Title: Homo sapiens LDHA, L-lactate dehydrogenase A chain (entries 1 to 280 of 1680)

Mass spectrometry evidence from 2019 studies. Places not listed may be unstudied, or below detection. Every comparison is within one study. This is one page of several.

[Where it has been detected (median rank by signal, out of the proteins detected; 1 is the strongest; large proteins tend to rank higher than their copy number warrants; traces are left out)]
cultured breast cell line | #3 of 6900 (1 study)
lymphoma cell lines | #6 of 9100 (1 study)
H4 neuroglioma cells | #4 of 3500 (1 study)
placenta barrier model | #6 of 7000 (1 study)
H1944 cells | #4 of 2700 (1 study)
limbal epithelial stem cells | #6 of 4100 (1 study)
intestinal epithelial cell monolayers | #7 of 5500 (1 study)
stem cell-derived cardiomyocyte aggregates | #6 of 4000 (1 study)
articular chondrocytes | #7 of 4000 (2 studies, 4 to 10)
MFM223 and MDA-MB-231 cells | #10 of 6900 (1 study)
iPSC-derived midbrain progenitor cells | #10 of 6700 (1 study)
RCC4 cells | #10 of 6300 (1 study)
prostate tumor orthograft (Homo sapiens with Mus musculus) | #7 of 3000 (1 study)
EGI-1 cells | #10 of 5800 (1 study)
NCI-H292 cells | #6 of 2000 (1 study)
HEK293A cells | #9 of 4400 (1 study)
SCC61 cells | #8 of 3300 (1 study)
H1975 cells | #8 of 3000 (1 study)
OECM-1 cells | #12 of 6700 (1 study)
gingival fibroblasts (Homo sapiens with Human alphaherpesvirus 1) | #11 of 5200 (1 study)
activated CD4+ T cells | #9 of 3400 (1 study)
CD4+ CAR-T cells | #11 of 5100 (1 study)
OVSAHO cells | #11 of 5000 (1 study)
ES-2 cells | #11 of 4800 (1 study)
myotubes | #8 of 2500 (3 studies, 7 to 30)
SK-MEL-2 cells | #13 of 6600 (1 study)
SKOV3-IP1 cells | #13 of 6300 (1 study)
epithelial cells | #9 of 2900 (1 study)
3D intestinal model (Homo sapiens with Entamoeba histolytica) | #6 of 1200 (1 study)
Flp-In 293 cells | #15 of 7700 (1 study)
A549-ACE2 cells (Homo sapiens with Severe acute respiratory syndrome-related coronavirus) | #13 of 5700 (1 study)
NCI-H2030 cells | #13 of 5600 (2 studies, 12 to 14)
low-density neutrophils | #10 of 3200 (1 study)
dermal fibroblasts | #13 of 5300 (10 studies, middle half 7 to 25)
bone marrow stromal cells | #10 of 2800 (2 studies, 5 to 14)
LM3 cells | #13 of 5300 (1 study)
NCI-H23 cells | #14 of 5400 (2 studies, 13 to 14)
cholangiocytes | #16 of 7500 (1 study)
NIH:OVCAR-3 cells | #13 of 4900 (1 study)
Flp-In T-REx 293 cells | #17 of 8300 (1 study)
OPM-2 cells | #17 of 8100 (1 study)
SCaBER cells | #14 of 5400 (1 study)
SK-MEL-28 cells | #16 of 7000 (2 studies, 12 to 20)
myoblasts | #10 of 2700 (2 studies, 7 to 13)
IGROV1 cells | #14 of 5200 (1 study)
CD8+ CAR-T cells | #16 of 6400 (1 study)
hTERT RPE-1 cells | #17 of 7100 (3 studies, 10 to 71)
prostate cancer organoids | #17 of 7100 (1 study)
EA.hy926 cells | #18 of 7900 (2 studies, 12 to 24)
OMM2.5 cells | #12 of 3400 (1 study)
RERF-LC-KJ cells | #12 of 3300 (1 study)
A2780 cells | #16 of 6100 (4 studies, 10 to 46)
3D intestinal model | #7 of 1100 (1 study)
786-O cells | #6 of 920 (2 studies, 3 to 10)
PC-3 and PC-3M cells | #11 of 2600 (1 study)
DU145 cells | #17 of 6200 (2 studies, 12 to 22)
AC16 cells | #18 of 6500 (2 studies, 17 to 18)
MDA-MB-415 cells | #14 of 4000 (1 study)
HBEC3-KT cells | #15 of 4600 (1 study)
LPS141 cells | #18 of 6600 (1 study)
bone marrow mesenchymal stromal cells | #16 of 4800 (2 studies, 12 to 19)
CaOV3 cells | #16 of 5000 (1 study)
Huh7 xenograft tumor (Homo sapiens with Mus musculus) | #15 of 4400 (1 study)
glioma stem cells | #19 of 7000 (3 studies, 9 to 29)
choroid plexus organoids | #18 of 6300 (1 study)
JeKo-1 cells | #17 of 5500 (1 study)
HEK293 Flp-In cells | #21 of 8400 (1 study)
jejunal enterocytes | #18 of 6200 (1 study)
PeTa cells | #14 of 3700 (1 study)
LP-1 cells | #22 of 8100 (1 study)
A549 cells (Homo sapiens with Influenza A virus) | #20 of 7100 (4 studies, 14 to 110)
A549 cells (Homo sapiens with Influenza B virus) | #18 of 5300 (1 study)
intestinal organoid monolayers (Homo sapiens with microbial community) | #20 of 6300 (1 study)
MelJuSo cells | #18 of 5000 (2 studies, 17 to 19)
SUM159PT cells | #19 of 5600 (6 studies, 4 to 100)
jejunal enteroids | #21 of 6700 (1 study)
anterior lens capsule | #19 of 5500 (1 study)
synovial fibroblasts | #12 of 2200 (3 studies, 7 to 240)
RMG-1 cells | #13 of 2500 (1 study)
SNU-423 cells | #21 of 6600 (1 study)
LS180 cells | #27 of 11000 (1 study)
COR-L24 cells | #24 of 8500 (1 study)
OCI-AML2 cells | #19 of 5200 (2 studies, 12 to 26)
SK-MEL-239 cells | #18 of 4700 (1 study)
MV4-11 cells | #21 of 6300 (6 studies, 16 to 45)
enteroids | #21 of 6300 (1 study)
NCI-H1975 cells | #20 of 5500 (2 studies, 16 to 24)
lung endothelial cells | #25 of 8500 (1 study)
brain endothelial cells | #25 of 8500 (1 study)
kidney endothelial cells | #25 of 8500 (1 study)
HepAD38 cells | #18 of 4400 (1 study)
LN-18 cells | #13 of 2300 (1 study)
cardiac fibroblasts | #16 of 3200 (2 studies, 5 to 26)
H441 cells | #24 of 7600 (3 studies, 18 to 51)
PC-3 cells | #20 of 5200 (11 studies, middle half 13 to 27)
A549-ACE2 cells (Homo sapiens with Severe acute respiratory syndrome coronavirus 2) | #21 of 5700 (3 studies, 13 to 44)
BJ fibroblasts | #14 of 2500 (1 study)
Ewing sarcoma cells | #24 of 7300 (1 study)
Ramos cells | #19 of 4500 (5 studies, 8 to 30)
HMC3 cells | #26 of 8100 (2 studies, 13 to 38)
skin fibroblasts | #18 of 3900 (8 studies, middle half 12 to 44)
A549-ACE2 cells | #22 of 5700 (3 studies, 13 to 60)
HT-1080 cells | #21 of 5000 (5 studies, 20 to 49)
myoblasts (Homo sapiens with Zika virus) | #17 of 3300 (1 study)
PSN1 cells | #28 of 8900 (1 study)
imBMEP-A cells | #18 of 3500 (1 study)
liver endothelial cells | #28 of 8400 (1 study)
SW480 cells | #25 of 6700 (8 studies, middle half 18 to 44)
A375 cells | #23 of 5600 (16 studies, middle half 18 to 34)
MCF10A cells | #18 of 3400 (11 studies, middle half 10 to 24)
memory T cells | #23 of 5500 (1 study)
RPTEC/TERT1 cells | #16 of 2700 (1 study)
low-grade serous ovarian cancer cells | #18 of 3400 (1 study)
iPSC-derived midbrain dopaminergic neurons | #26 of 6800 (2 studies, 16 to 35)
SW1463 cells | #29 of 8600 (1 study)
AsPC-1 cells | #20 of 4000 (3 studies, 8 to 28)
astrocytes | #20 of 4000 (3 studies, 16 to 270)
Jurkat cells | #24 of 5600 (17 studies, middle half 21 to 48)
ARPE-19 cells | #26 of 6600 (2 studies, 4 to 48)
trophectoderm-like cells | #30 of 8600 (1 study)
MM6 cells | #25 of 5900 (1 study)
UMRC-2 cells | #16 of 2400 (1 study)
143B cells | #22 of 4500 (1 study)
hTERT-BJ-5ta fibroblasts | #16 of 2300 (1 study)
liver metastasis | #28 of 7000 (1 study)
A431/CCKBR cells | #20 of 3500 (1 study)
Calu-3 cells (Homo sapiens with Severe acute respiratory syndrome coronavirus 2) | #29 of 7400 (4 studies, 17 to 150)
HUVEC-CS cells | #26 of 5900 (1 study)
ovarian tumor | #29 of 7300 (3 studies, 9 to 54)
NCI-H838 cells | #19 of 3100 (1 study)
OCI-AML5 cells | #26 of 5900 (1 study)
blood outgrowth endothelial cells | #31 of 8300 (1 study)
H292 cells | #14 of 1700 (1 study)
HCC827 cells | #23 of 4500 (2 studies, 10 to 36)
NCI-H1568 cells | #29 of 7200 (1 study)
granulosa cells | #22 of 4000 (4 studies, 3 to 26)
bronchial epithelial cells | #21 of 3600 (2 studies, 18 to 24)
SKM-1 cells | #27 of 6000 (1 study)
HD-MB03 cells | #23 of 4300 (2 studies, 22 to 24)
coronary artery smooth muscle cells | #21 of 3600 (2 studies, 15 to 27)
MEG-01 cells | #30 of 7300 (2 studies)
U-87 MG cells | #26 of 5200 (4 studies, 7 to 31)
LS174T cells | #24 of 4700 (2 studies, 18 to 31)
triple-negative breast cancer cells | #17 of 2300 (1 study)
Caco-2 cells | #24 of 4500 (7 studies, 4 to 32)
ovarian clear cell carcinoma cells | #28 of 6100 (1 study)
A375R cells | #27 of 5600 (1 study)
cartilage chondrocytes | #20 of 3100 (1 study)
SUIT-2 cells | #18 of 2500 (1 study)
LN-229 cells | #16 of 2000 (2 studies, 10 to 22)
KG-1 cells | #28 of 6000 (1 study)
T-ALL cells | #25 of 4800 (2 studies, 24 to 26)
HFF-1 cells (Homo sapiens with Monkeypox virus) | #20 of 3000 (1 study)
HepG2 cells | #28 of 5800 (21 studies, middle half 20 to 40)
WM239A cells | #31 of 7200 (1 study)
bronchial epithelial cells (Homo sapiens with Severe acute respiratory syndrome-related coronavirus) | #27 of 5400 (1 study)
skin organoid epidermis | #31 of 7100 (1 study)
DLD-1 cells | #24 of 4200 (8 studies, middle half 18 to 31)
kidney tubules | #26 of 5000 (1 study)
amnion | #17 of 2100 (1 study)
MDA-MB-231 cells | #24 of 4200 (39 studies, middle half 17 to 37)
bone marrow mesenchymal progenitor cells | #22 of 3500 (1 study)
KG-1a cells | #29 of 6000 (1 study)
HPDE cells | #19 of 2500 (1 study)
podocytes | #20 of 2700 (2 studies, 16 to 23)
organotypic epidermis | #31 of 6700 (1 study)
EOL-1 cells | #29 of 5900 (1 study)
RS4;11 cells | #29 of 5800 (1 study)
HMEC-1 cells | #22 of 3300 (1 study)
cardiac endothelial cells | #35 of 8400 (1 study)
Hs68 cells | #13 of 1200 (1 study)
cultured cancer cells | #35 of 8300 (1 study)
THP-1 cells (Homo sapiens with Semliki Forest virus) | #27 of 4900 (1 study)
DKFZ-BT40 cells | #29 of 5600 (1 study)
frontal lobe | #21 of 3000 (1 study)
prostate tumor xenograft | #15 of 1500 (1 study)
skin-derived mast cells | #25 of 4100 (1 study)
H226 cells | #22 of 3100 (1 study)
HCC1937 cells | #25 of 4100 (1 study)
T cells | #24 of 3700 (7 studies, 12 to 44)
bone marrow stromal stem cells | #24 of 3700 (1 study)
A549 cells | #31 of 6100 (32 studies, middle half 22 to 46)
bronchial epithelial cells (Homo sapiens with Severe acute respiratory syndrome coronavirus 2) | #29 of 5400 (1 study)
kidney tubular epithelial cells | #38 of 9200 (1 study)
SD-1 cells | #30 of 5700 (1 study)
colon organoids | #23 of 3300 (3 studies, 22 to 64)
lung microvascular endothelial cells | #27 of 4600 (1 study)
MDA-MB-231-LM2 cells | #30 of 5600 (1 study)
HFF-1 cells | #28 of 4700 (4 studies, 11 to 40)
Burkitt lymphoma tumor | #28 of 4900 (1 study)
maternal-fetal contact region | #14 of 1200 (1 study)
MOLM-13 cells | #28 of 4800 (4 studies, 22 to 75)
intervertebral disc (Homo sapiens with Mycobacterium tuberculosis) | #15 of 1400 (1 study)
1321N1 cells | #42 of 11000 (1 study)
SQ20B cells | #23 of 3200 (1 study)
K562 cells | #31 of 5800 (23 studies, middle half 22 to 62)
SIG-M5 cells | #31 of 5800 (1 study)
meibomian gland carcinoma cells | #25 of 3800 (1 study)
N/TERT keratinocytes | #28 of 4700 (1 study)
jejunal mucosa | #33 of 6400 (1 study)
keratinocytes | #26 of 4000 (5 studies, 17 to 91)
tumor pericytes | #31 of 5600 (1 study)
3D bone model | #24 of 3300 (1 study)
HFE cells | #17 of 1700 (1 study)
mobilized peripheral blood CD34+ cells | #38 of 8300 (1 study)
WaGa cells (Homo sapiens with Merkel cell polyomavirus) | #27 of 4200 (1 study)
KYSE-270 cells | #38 of 8300 (1 study)
HEL92.1.7 cells | #32 of 5800 (1 study)
HPAF-II cells | #22 of 2700 (3 studies, 21 to 30)
Ewing sarcoma xenograft tumors (Homo sapiens with Mus musculus) | #32 of 5600 (1 study)
A673 cells | #33 of 5900 (2 studies, 28 to 38)
pericytes | #35 of 6500 (1 study)
ChiPS4 cells | #27 of 3900 (1 study)
A1847 cells | #29 of 4400 (1 study)
SupT1 cells | #21 of 2300 (1 study)
NB4 cells | #31 of 4900 (2 studies, 23 to 39)
HMy2.C1R cells | #39 of 7700 (1 study)
LUHMES cells | #30 of 4700 (2 studies, 25 to 36)
naive T cells | #33 of 5400 (1 study)
HT-29 cells | #38 of 7100 (6 studies, 16 to 330)
SH-SY5Y cells | #38 of 7100 (15 studies, middle half 35 to 81)
RPE1 cells | #24 of 3000 (6 studies, 17 to 33)
HAP1 cells | #38 of 7100 (11 studies, middle half 20 to 100)
KGN cells | #29 of 4100 (3 studies, 28 to 35)
dental pulp stem cells | #30 of 4400 (1 study)
brain organoids (Homo sapiens with Oropouche virus) | #33 of 5200 (1 study)
OE19 cells | #26 of 3200 (1 study)
colorectal adenoma | #33 of 5200 (2 studies, 32 to 34)
T-REx-293 cells | #38 of 7100 (2 studies, 23 to 54)
colon cancer cells | #36 of 6100 (1 study)
pelvis | #34 of 5400 (1 study)
SW620 cells | #33 of 5000 (6 studies, 12 to 59)
patient-derived tumoroids | #38 of 6600 (1 study)
PLB-985 cells | #36 of 5900 (1 study)
SK-BR-3 cells | #35 of 5600 (3 studies, 22 to 130)
LS1034 cells | #42 of 7900 (1 study)
induced regulatory T cells | #28 of 3500 (1 study)
A549 cells (Homo sapiens with Simian adenovirus Y25 with Severe acute respiratory syndrome coronavirus 2) | #38 of 6400 (1 study)
SiHa cells (Homo sapiens with Human papillomavirus type 16) | #30 of 3900 (1 study)
teratoma | #28 of 3400 (1 study)
CFPAC-1 cells | #23 of 2300 (1 study)
OCI-AML3 cells | #32 of 4300 (3 studies, 20 to 36)
A549 cells (Homo sapiens with Severe acute respiratory syndrome coronavirus 2) | #31 of 4100 (4 studies, 23 to 57)
WPMY-1 cells | #27 of 3100 (1 study)
MKN cells | #23 of 2200 (1 study)
brown adipocytes | #27 of 3100 (1 study)
H4 cells | #35 of 5100 (1 study)
BLM cells | #43 of 7700 (1 study)
neuroepithelial stem cells | #28 of 3200 (1 study)
retina | #32 of 4100 (2 studies, 15 to 48)
embryo | #17 of 1200 (1 study)
BT12 cells | #24 of 2400 (1 study)
Caki-2 cells | #15 of 910 (1 study)
colorectal tumor | #32 of 4000 (5 studies, 25 to 43)
HCT116 cells | #37 of 5400 (32 studies, middle half 25 to 60)
hCMEC/D3 cells | #38 of 5500 (2 studies, 8 to 67)
T24 cells | #34 of 4400 (4 studies, 24 to 390)
renal proximal tubular epithelial cells (Homo sapiens with BK polyomavirus) | #44 of 7500 (1 study)
JSQ-3 cells | #29 of 3300 (1 study)
lung adenocarcinoma | #36 of 4800 (2 studies, 9 to 62)
UPMM2 cells | #28 of 3000 (1 study)
SK-HEP-1 cells | #31 of 3600 (1 study)
patient-derived glioblastoma cells | #33 of 4100 (1 study)
SET-2 cells | #40 of 5900 (1 study)
leukemic stem/progenitor cells | #46 of 7800 (1 study)
MIA PaCa-2 cells | #38 of 5200 (12 studies, middle half 32 to 64)
Kasumi-1 cells | #35 of 4500 (3 studies, 9 to 54)
U1 cells (Homo sapiens with Human immunodeficiency virus 1) | #42 of 6400 (1 study)
A-498 cells | #45 of 7400 (1 study)
UPMM3 cells | #30 of 3200 (1 study)
microglia | #45 of 7200 (1 study)
hepatic stellate cells | #43 of 6400 (1 study)
Hs 766T cells | #28 of 2700 (1 study)
HUVEC | #42 of 6000 (7 studies, 11 to 90)
renal proximal tubular epithelial cells | #47 of 7500 (1 study)
HFFF-TERT fibroblasts (Homo sapiens with Vaccinia virus) | #46 of 6900 (2 studies, 34 to 57)
GAMG cells | #46 of 7000 (2 studies, 18 to 74)
OVCAR-8 cells | #36 of 4100 (2 studies, 34 to 37)
PANC-1 cells | #34 of 3800 (8 studies, middle half 21 to 61)
ME-1 cells | #42 of 5800 (1 study)